**Canis lupus ECHS1 (Enoyl-CoA hydratase, short chain 1)**

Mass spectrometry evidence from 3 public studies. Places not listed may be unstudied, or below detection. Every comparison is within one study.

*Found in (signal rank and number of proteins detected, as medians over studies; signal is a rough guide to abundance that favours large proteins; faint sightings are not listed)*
MDCK cells (Canis lupus familiaris with Influenza A virus) | no. 250 of 1300 (1 study)
SI-6 cells (Canis lupus familiaris with Influenza A virus) | no. 370 of 1300 (1 study)
endothelial colony-forming cells | no. 960 of 7200 (1 study)

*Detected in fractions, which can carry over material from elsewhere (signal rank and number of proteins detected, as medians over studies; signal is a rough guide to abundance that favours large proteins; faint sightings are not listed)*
distal colon, mucus | no. 300 of 3600 (1 study)
cecum, mucus | no. 320 of 2700 (1 study)
duodenum, mucus | no. 380 of 3300 (1 study)
proximal colon, mucus | no. 390 of 3200 (1 study)
jejunum, mucus | no. 450 of 3500 (1 study)
ileum, mucus | no. 580 of 3100 (1 study)